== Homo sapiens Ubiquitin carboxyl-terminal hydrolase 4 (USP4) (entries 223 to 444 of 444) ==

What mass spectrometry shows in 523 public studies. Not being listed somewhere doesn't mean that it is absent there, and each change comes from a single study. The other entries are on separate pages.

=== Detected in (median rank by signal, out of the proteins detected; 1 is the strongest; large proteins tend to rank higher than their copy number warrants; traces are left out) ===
* mature monocyte-derived dendritic cells  #2500 of 3800 (1 study)
* MDA-MB-231-LM2 cells  #3100 of 5600 (1 study)
* U-87 MG cells  #3700 of 7900 (2 studies, 3000 to 4300)
* A375 cells  #3200 of 6000 (11 studies, middle half 2700 to 3400)
* cerebellum  #2500 of 3800 (1 study)
* SKM-1 cells  #3200 of 6000 (1 study)
* peripheral blood leukocytes  #2700 of 4100 (1 study)
* bronchial epithelial cells  #3100 of 5500 (1 study)
* embryonic stem cells  #4000 of 9300 (2 studies, 3800 to 4200)
* pleura  #3100 of 5500 (1 study)
* UM-UC-3 cells  #3000 of 5200 (1 study)
* bone marrow plasma cells  #3200 of 5900 (1 study)
* HCT116 cells  #3600 of 7300 (10 studies, middle half 3100 to 4000)
* cancer-associated fibroblasts  #3500 of 6700 (2 studies, 3000 to 3900)
* skin fibroblasts  #3000 of 5100 (4 studies, 2200 to 3700)
* pancreatic tumor  #3900 of 8200 (2 studies, 3600 to 4100)
* Merkel cell carcinoma xenograft tumor (Homo sapiens with Mus musculus)  #4400 of 11000 (1 study)
* kidney tubulointerstitium  #3500 of 6800 (1 study)
* RKO cells  #3600 of 7000 (3 studies, 2000 to 4700)
* cholangiocytes  #3700 of 7500 (1 study)
* bone marrow mesenchymal stromal cells  #3300 of 5800 (1 study)
* lung microvascular endothelial cells  #2900 of 4600 (1 study)
* HEL cells  #3200 of 5500 (1 study)
* dermal fibroblasts  #3400 of 6200 (4 studies, 3000 to 3900)
* HAP1 cells  #3600 of 7000 (5 studies, 3100 to 4500)
* HaCaT cells (Homo sapiens with Human alphaherpesvirus 1)  #3300 of 5800 (1 study)
* SK-MEL-239 cells  #3000 of 4700 (1 study)
* stem cell-derived cerebral organoids  #3200 of 5600 (1 study)
* patient-derived glioblastoma cells  #2800 of 4100 (1 study)
* LNCaP cells  #3500 of 6600 (3 studies, 3400 to 4400)
* coronary artery smooth muscle cells  #2800 of 4000 (1 study)
* 143B cells  #2900 of 4500 (1 study)
* AGS cells  #3200 of 5300 (3 studies, 3000 to 4000)
* mammary epithelial and breast cancer cell lines  #2900 of 4300 (1 study)
* glioma stem cells  #4000 of 8500 (2 studies, 2800 to 5300)
* EGI-1 cells  #3300 of 5800 (1 study)
* keratinocytes  #3100 of 4900 (1 study)
* embryoid bodies  #3700 of 7200 (1 study)
* liver sinusoidal endothelial cells  #3600 of 6800 (1 study)
* dentate gyrus  #3100 of 4900 (1 study)
* HepG2 cells  #3900 of 7800 (9 studies, middle half 2900 to 4900)
* induced pluripotent stem cells  #3900 of 7800 (12 studies, middle half 3400 to 4200)
* NCI-H1568 cells  #3800 of 7200 (1 study)
* hESC-derived organoids  #3800 of 7200 (1 study)
* skull  #3200 of 5100 (1 study)
* A549 cells  #3900 of 7700 (12 studies, middle half 2600 to 4600)
* PLB-985 cells  #3500 of 5900 (1 study)
* astrocytes (Homo sapiens with Severe acute respiratory syndrome coronavirus 2)  #3400 of 5600 (1 study)
* low-grade serous ovarian carcinoma cell lines  #3400 of 5500 (1 study)
* UT-7 cells  #3500 of 5900 (1 study)
* intestinal organoid monolayers (Homo sapiens with microbial community)  #3600 of 6300 (1 study)
* OVCAR-8 cells  #3600 of 6300 (2 studies, 3200 to 4100)
* brain endothelial cells  #4200 of 8500 (1 study)
* MFM223 and MDA-MB-231 cells  #3800 of 6900 (1 study)
* blood outgrowth endothelial cells  #4200 of 8300 (1 study)
* KG-1 cells  #3600 of 6000 (1 study)
* kidney endothelial cells  #4300 of 8500 (1 study)
* pericytes  #3700 of 6500 (1 study)
* aortic endothelial cells  #4300 of 8600 (1 study)
* A-498 cells  #4000 of 7400 (1 study)
* SD-1 cells  #3500 of 5700 (1 study)
* LM2 cells  #4000 of 7400 (1 study)
* lung endothelial cells  #4300 of 8500 (1 study)
* esophagus  #3600 of 6000 (1 study)
* astrocytes (Homo sapiens with Human immunodeficiency virus 1 with Severe acute respiratory syndrome coronavirus 2)  #3500 of 5600 (1 study)
* H1299 cells  #4100 of 7500 (2 studies, 3500 to 4600)
* iPSC-derived astrocytes  #3900 of 6900 (2 studies, 3300 to 4600)
* pancreatic duct-like organoids  #3300 of 5000 (2 studies, 2600 to 4100)
* HPAC cells  #3700 of 6100 (1 study)
* GSC456 glioblastoma stem cells  #4000 of 7000 (1 study)
* astrocytes  #3600 of 5600 (1 study)
* liver endothelial cells  #4400 of 8400 (1 study)
* valve interstitial cells  #4200 of 7600 (1 study)
* A375R cells  #3600 of 5600 (1 study)
* iPSC-derived myoblasts  #3600 of 5700 (1 study)
* SNU-C5 cells (Homo sapiens with Escherichia coli)  #4600 of 9100 (1 study)
* liver  #3500 of 5300 (5 studies, 3000 to 3800)
* iPSC-derived cardiomyocytes  #3900 of 6500 (3 studies, 3700 to 5300)
* endothelial colony forming cells  #4400 of 8300 (1 study)
* ovarian tumor  #4100 of 7300 (3 studies, 4000 to 4900)
* luminal progenitor cells  #3700 of 5800 (1 study)
* liver metastasis  #4100 of 7000 (1 study)
* T47D cells  #3600 of 5600 (3 studies, 2900 to 3700)
* cardiac endothelial cells  #4500 of 8400 (1 study)
* HPNE cells  #3400 of 4900 (1 study)
* MCF7 and T47D cells  #4200 of 7400 (1 study)
* SNU-C5 cells  #4400 of 8000 (1 study)
* HEK293 cells  #4300 of 7700 (13 studies, middle half 4000 to 4900)
* pancreatic islets  #4100 of 6900 (1 study)
* jejunal enteroids  #4000 of 6700 (1 study)
* cerebral organoids  #4200 of 7300 (2 studies, 3700 to 4700)
* pericytes (Homo sapiens with Human immunodeficiency virus 1 with Severe acute respiratory syndrome coronavirus 2)  #4000 of 6500 (1 study)
* colon goblet cells  #4100 of 6800 (1 study)
* synovial membrane  #4100 of 7000 (1 study)
* cancer cell lines  #4100 of 6900 (2 studies, 3300 to 5000)
* kidney  #4000 of 6400 (1 study)
* DKFZ-BT66 cells  #3800 of 5700 (1 study)
* pancreatic neuroendocrine neoplasm  #4200 of 7000 (1 study)
* AML blasts  #3800 of 5800 (2 studies, 3300 to 4300)
* pericytes (Homo sapiens with Severe acute respiratory syndrome coronavirus 2)  #4000 of 6500 (1 study)
* melanoma  #4300 of 7400 (2 studies, 3800 to 4900)
* MEG-01 cells  #4300 of 7300 (2 studies, 4200 to 4400)
* glioblastoma cells  #4300 of 7200 (3 studies, 2700 to 4400)
* brain  #4000 of 6300 (1 study)
* NCI-H2030 cells  #4100 of 6500 (2 studies, 3100 to 5100)
* cervical squamous cell carcinoma cells  #4000 of 6300 (1 study)
* Ewing sarcoma cells  #4300 of 7300 (1 study)
* Ewing sarcoma xenograft tumors (Homo sapiens with Mus musculus)  #3800 of 5600 (1 study)
* myocardium  #3900 of 6000 (1 study)
* SW620 cells  #4400 of 7300 (2 studies, 4100 to 4700)
* cortical organoids  #4000 of 6100 (1 study)
* SW1463 cells  #4700 of 8600 (1 study)
* pluripotent stem cells  #3900 of 5600 (1 study)
* articular chondrocytes  #4400 of 7200 (1 study)
* IMR-90 cells  #4500 of 7500 (1 study)
* PSN1 cells  #4900 of 8900 (1 study)
* SK-MEL-2 cells  #4700 of 8000 (1 study)
* LS180 cells  #5500 of 11000 (1 study)
* A549 cells (Homo sapiens with Influenza A virus)  #5000 of 8800 (2 studies, 4800 to 5200)
* prostate cancer organoids  #4500 of 7100 (1 study)
* SNU-423 cells  #4400 of 6600 (1 study)
* Huh7 cells  #4900 of 8200 (5 studies, 4400 to 5600)
* U251 cells  #4400 of 6600 (2 studies, 3800 to 5100)
* 293T cells (Homo sapiens with Severe acute respiratory syndrome coronavirus 2)  #4700 of 7600 (1 study)
* jejunal mucosa  #4400 of 6400 (1 study)
* gastric cancer cell lines  #4700 of 7500 (1 study)
* mammary xenograft tumor (Homo sapiens with Mus musculus)  #5000 of 8300 (1 study)
* patient-derived tumoroids  #4400 of 6600 (1 study)
* OPM-2 cells  #4900 of 8100 (1 study)
* breast tumor  #4500 of 6700 (1 study)
* OECM-1 cells  #4500 of 6700 (1 study)
* 293T cells  #4800 of 7600 (1 study)
* NCI-H1975 cells  #4900 of 7900 (1 study)
* iPSC-derived endothelial cells  #4600 of 6700 (1 study)
* retinal pigment epithelium  #4700 of 7100 (1 study)
* OV81.2 cells  #4700 of 7200 (1 study)
* iPSC-derived retinal pigment epithelium  #4900 of 7600 (1 study)
* KM12C cells  #4600 of 6800 (1 study)
* MD55A3 cells  #5200 of 7700 (1 study)
* iPSC-derived neural cells  #5400 of 8300 (1 study)
* Huh7 cells (Homo sapiens with Severe acute respiratory syndrome coronavirus 2)  #5200 of 7600 (1 study)
* iPSC-derived dopaminergic neurons  #5700 of 8800 (1 study)
* LPS141 cells  #5600 of 8200 (1 study)
* SK-MEL-147 cells  #5500 of 8000 (1 study)

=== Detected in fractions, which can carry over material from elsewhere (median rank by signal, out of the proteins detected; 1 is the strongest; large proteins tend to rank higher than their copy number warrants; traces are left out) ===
* fibroblasts, cytosol  #740 of 6100 (1 study)
* fibroblasts, cytosol (Homo sapiens with Murine respirovirus)  #770 of 5900 (1 study)
* engineered vascular tissue, ECM-enriched extract (guanidine)  #2200 of 7800 (1 study)
* engineered vascular tissue, soluble extract  #2400 of 8100 (1 study)

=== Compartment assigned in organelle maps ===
* cytosol  U2OS cells, HEK293 cells, SGBS adipocytes, SGBS preadipocytes, THP-1 cells

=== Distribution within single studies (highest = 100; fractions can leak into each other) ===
* CAL-51 cells 100, BT-20 cells 88, MCF7 cells 82, SUM149PT cells 75, down to T47D cells 57
* foreskin fibroblasts 100, induced pluripotent stem cells 71, embryoid bodies 57
* foreskin fibroblasts 100, embryoid bodies 59, embryonic stem cells 55
* THP-1 cells 100, Mono-Mac-6 cells 70, SET-2 cells 67, NB4 cells 66, down to KG-1 cells 21
* Jurkat cells 100, SK-N-AS cells 60, HEK293T cells 36, CAL-33 cells 32
* HuH-1 cells 100, HepG2 cells 77, SNU-182 cells 68, HuH-6 cells 68, down to PH5CH hepatocytes 37
* MIA PaCa-2 cells 100, PANC-1 cells 94, AsPC-1 cells 82, SW1990 cells 75, down to Panc 10.05 cells 11
* HuH-1 cells 100, HepG2 cells 77, SNU-182 cells 68, Huh-6 cells 67, down to PH5CH-LTm cells 21
* MOLM-16 cells 100, NOMO-1 cells 65, K562 cells 21

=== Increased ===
* EBV infection (28 days) vs uninfected [primary B cells isolated from human peripheral blood and cultured]: 1.3-fold (n=3)
* 3D culture vs 2D culture [human C3A hepatocellular carcinoma cells]: 1.6-fold (n=3)
* SARS-CoV-2 infection (24 h) vs mock [human Calu-3 cells]: 1.7-fold (n=3)
* rosiglitazone vs solvent control [adipocytes differentiated in culture from stromal vascular fraction cells of human subcutaneous adipose tissue]: 1.7-fold (n=7)
* neoplastic parenchyma vs histologically healthy acinar parenchyma [microdissected parenchymal regions of pancreas from pancreatic ductal adenocarcinoma patients]: 2.3-fold (n=9)
* auxin-induced UPF1 depletion (15 h) vs DMSO [human HCT116 cells with auxin-inducible degron-tagged UPF1]: 1.5-fold (n=5)
* auxin-induced UPF1 depletion (18 h) vs DMSO [human HCT116 cells with auxin-inducible degron-tagged UPF1]: 1.5-fold (n=5)
* venetoclax-azacitidine resistant subline vs parental [human HL-60 acute myeloid leukemia cells]: 1.6-fold (n=4)
* day 3 vs day 0 of doxycycline-induced NGN3 differentiation [human NGN3-inducible iPSC-derived neurons (NGN3m line) differentiated in culture]: 1.9-fold (n=3)
* chronic BRAF-inhibitor resistant vs parental, both DMSO-treated [human K029A melanoma cells]: 1.5-fold (n=3)
* imatinib-resistant ImR vs parental K562, both drug-free [human K562 chronic myeloid leukemia cells and their imatinib-resistant derivative ImR]: 1.5-fold (n=4)
* IGF1 supplementation vs none, day 5 of differentiation [primary human myotubes differentiated in culture from skeletal muscle myoblasts in serum-free medium]: 1.5-fold (n=4)
* IGF1 supplementation vs none, day 10 of differentiation [primary human myotubes differentiated in culture from skeletal muscle myoblasts in serum-free medium]: 2-fold (n=4)
* PC3 prostate cancer cells vs benign RWPE-1 cells, both in MEM [human PC3 prostate cancer cells vs human RWPE-1 benign prostate epithelial cells]: 2-fold (n=3)
* 8 days vs 0 min of differentiation [human pluripotent stem cells differentiating into cerebral organoids]: 1.3-fold (n=4)

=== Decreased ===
* cortical organoids (BrainPhys medium) vs undifferentiated iPSCs [10-week cortical organoids differentiated from human induced pluripotent stem cells vs human induced pluripotent stem cells (UCLiOO017-A-1 line)]: 5.2-fold (n=3)
* Alzheimer's disease (Braak 4-6) vs non-demented controls (Braak 0-3) [frontal cortex tissue homogenates from human donors]: 1.7-fold (n=30)
* cerebral amyloid angiopathy vs non-demented controls (Braak 0-3) [frontal cortex tissue homogenates from human donors]: 2-fold (n=5)
* 5 µM FRB44 vs untreated [patient-derived GNS166 glioma stem cells cultured as adherent neural stem cell cultures]: 1.7-fold (n=4)
* 5 µM FRB56 vs untreated [patient-derived GNS166 glioma stem cells cultured as adherent neural stem cell cultures]: 1.7-fold (n=4)
* day 7 of neuronal differentiation vs undifferentiated iPSCs [human KOLF2.1J iPSCs differentiated into neurons in culture]: 2.6-fold (n=5)
* day 10 of neuronal differentiation vs undifferentiated iPSCs [human KOLF2.1J iPSCs differentiated into neurons in culture]: 2.4-fold (n=5)
* day 14 of neuronal differentiation vs undifferentiated iPSCs [human KOLF2.1J iPSCs differentiated into neurons in culture]: 3-fold (n=5)
* day 21 of neuronal differentiation vs undifferentiated iPSCs [human KOLF2.1J iPSCs differentiated into neurons in culture]: 2.6-fold (n=5)
* day 28 of neuronal differentiation vs undifferentiated iPSCs [human KOLF2.1J iPSCs differentiated into neurons in culture]: 2.8-fold (n=5)
* day 4 of differentiation vs day 0 iPSCs [human Ff-I01 iPSCs differentiated into hepatocyte-like cells in 2D culture]: 2.3-fold (n=2)
* day 7 of differentiation vs day 0 iPSCs [human Ff-I01 iPSCs differentiated into hepatocyte-like cells in 2D culture]: 2.6-fold (n=3)
* day 9 of differentiation vs day 0 iPSCs [human Ff-I01 iPSCs differentiated into hepatocyte-like cells in 2D culture]: 2.2-fold (n=3)
* day 11 of differentiation vs day 0 iPSCs [human Ff-I01 iPSCs differentiated into hepatocyte-like cells in 2D culture]: 2.2-fold (n=3); this study has 3 more such comparisons
* palbociclib (7 days) vs DMSO, in serum-containing medium [human MDA-MB-231 breast cancer cells]: 1.3-fold (n=2)
* palbociclib (7 days) vs DMSO, serum-free medium for the last 24 h [human MDA-MB-231 breast cancer cells]: 1.4-fold (n=3)
* day 10 vs day 1 of differentiation, without IGF1 [primary human myotubes differentiated in culture from skeletal muscle myoblasts in serum-free medium]: 2.7-fold (n=4)
* day 59 duct-like organoids vs day 13 pancreatic progenitors [pancreatic cells differentiated in vitro from human embryonic stem cell line HUES8]: 1.4-fold (n=3)
* retinoic acid then retinoic acid plus TPA in 10% FBS for 6 days vs undifferentiated [human SH-SY5Y neuroblastoma cells]: 1.7-fold (n=3)
* MZ1-resistant vs parental [human SUM159 breast cancer cells]: 2.1-fold (n=4)
* TNF plus cycloheximide (24 h) vs before treatment [culture supernatant of human THP-1 cells]: 2.5-fold (n=4)
* TBXT-inhibiting DARPin D4 vs control DARPin E3_5, both with non-targeting sgRNA [human UM-Chor1 chordoma cells expressing Cas9]: 1.7-fold (n=3)
* TBXT-inhibiting DARPin D4 vs control DARPin E3_5, both with IGFBP3 knockout [human UM-Chor1 chordoma cells expressing Cas9]: 1.5-fold (n=3)
* TA shRNA knockdown vs no knockdown, both with doxycycline for 9 days [human WaGa Merkel cell carcinoma cells]: 1.6-fold (n=3)

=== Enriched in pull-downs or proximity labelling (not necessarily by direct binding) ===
* HA-Ub-PA probe pull-down vs no-probe control [anti-HA pull-downs of lysate from human BT549 breast cancer cells]: 21-fold (n=2)
* HA-Ub-VME probe pull-down vs no-probe control [anti-HA pull-downs of lysate from human BT549 breast cancer cells]: 19-fold (n=2)
* H1.2 pull-down vs empty beads [Strep-Tactin pull-downs from human HEK293T cell lysate]: quantified only in H1.2 (n=3)
* Af1521 beads vs empty beads, with wild-type PARP14 expressed [Af1521 macrodomain pull-downs from human HEK293T cells expressing YFP-PARP14 vs empty control-bead pull-downs from human HEK293T cells expressing YFP-PARP14]: 2.6-fold (n=5, technical repeats)
* Af1521 beads vs empty beads, with macrodomain 1 mutant PARP14 expressed [Af1521 macrodomain pull-downs from human HEK293T cells expressing YFP-PARP14 vs empty control-bead pull-downs from human HEK293T cells expressing YFP-PARP14]: 2.4-fold (n=5, technical repeats)
* EV RNA-tagged pull-down vs control, 5 h co-incubation [RNA-binding protein pull-downs from human Jurkat T cells co-incubated with EVs from RBE cells]: quantified only in EV RNA 5 h (n=3)
* anti-USP15 IP vs IgG IP, both after mitomycin C [immunoprecipitates from human Kasumi-1 acute myeloid leukemia cells]: quantified only in USP15 IP, MMC (n=4)
* anti-USP15 IP vs IgG IP, both after mitomycin C [immunoprecipitates from human MV4-11 acute myeloid leukemia cells]: quantified only in USP15 IP, MMC (n=3)
* Menin-GFP pull-down vs control agarose beads, VTP-50469 treated cells [nuclear extract pull-downs from human MV4-11 cells expressing doxycycline-induced Menin-GFP]: quantified only in VTP Menin-GFP (n=3)
* ubiquitin bait vs empty beads [affinity enrichments from human SH-SY5Y cell extracts]: quantified only in Ub (n=3)
* HA-Ub-PA probe pull-down vs no-probe control [anti-HA pull-downs from human SH-SY5Y neuroblastoma cell lysates]: 150-fold (n=2)
* HA-Ub-PA probe pull-down vs no-probe control [anti-HA pull-downs from human SH-SY5Y neuroblastoma cell lysates]: quantified only in probe, DMSO (n=2)

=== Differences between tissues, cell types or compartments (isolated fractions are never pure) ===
* nucleus vs cytosol, resting cells [Homo sapiens CD4+ T cells]: 3.5-fold lower (n=3)
* membrane/organelle fraction vs cytosol, resting cells [Homo sapiens CD4+ T cells]: 2.7-fold lower (n=3)
* fibroblasts vs iPSCs [Homo sapiens]: 1.4-fold higher (n=3)
* foreskin fibroblasts vs H9 embryonic stem cells [Homo sapiens]: 1.8-fold higher (n=3)
* foreskin fibroblasts vs HS980 embryonic stem cells [Homo sapiens]: 1.4-fold higher (n=3)
* microsomes vs cell lysate [human HEK293T cells expressing cleavable epitope-tagged REEP5]: 1.6-fold lower (n=3)
* HepG2 cells vs PH5CH hepatocytes [Homo sapiens]: 2-fold higher (n=3)
* HT-29 cells vs iPSCs [Homo sapiens]: 1.4-fold lower (n=3)
* liver sinusoidal endothelial cells vs hepatocytes [Homo sapiens]: 4.7-fold higher (n=3)
* nucleus vs cytosol [human neural stem cells]: 2-fold lower (n=4)

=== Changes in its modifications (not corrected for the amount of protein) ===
* S244 phosphorylation (Q13107): CT45 siRNA vs control siRNA, untreated [human 59M ovarian cancer cells]: 1.6-fold lower (n=4)
* S244 phosphorylation (Q13107): cisplatin for 24 h vs untreated, V5-CT45 cells [human OVCAR5 ovarian cancer cells]: 2.3-fold lower (n=4)
* S244 phosphorylation (Q13107): vvDD-IL2 vaccinia virus infection vs mock [human PANC-1 pancreatic carcinoma cells]: 1.4-fold lower (n=4)